## ZNF197 (Zinc finger protein 197) in Homo sapiens

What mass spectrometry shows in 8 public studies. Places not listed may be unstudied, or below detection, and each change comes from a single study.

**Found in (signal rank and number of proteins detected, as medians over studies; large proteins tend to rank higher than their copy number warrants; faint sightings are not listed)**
- MDA-MB-231 cells [rank 5600 of 9400 (1 study)]
- D283 Med cells [rank 6000 of 9600 (1 study)]

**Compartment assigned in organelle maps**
- nucleus [NCI-H727 cells, iNeurons]

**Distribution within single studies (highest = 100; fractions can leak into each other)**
- BT-549 cells 100, HCC1569 cells 60, MCF7 cells 49, HCC1187 cells 47, down to LCC2 cells 28
- RPMI-8402 cells 100, MHH-CALL-4 cells 90, 697 cells 85, ALL-SIL cells 84, down to NALM-6 cells 32

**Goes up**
- doxycycline-induced EWSR1-FLI1 knockdown vs untreated [human RD-ES Ewing sarcoma cells with doxycycline-inducible EWSR1-FLI1 shRNA]: 2.1-fold (n=3)

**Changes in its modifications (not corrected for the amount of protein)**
- S421 phosphorylation (O14709): 30 min anti-IgM stimulation vs unstimulated, both with DMSO solvent [human BL-2 Burkitt lymphoma cells]: 2.3-fold lower (n=2)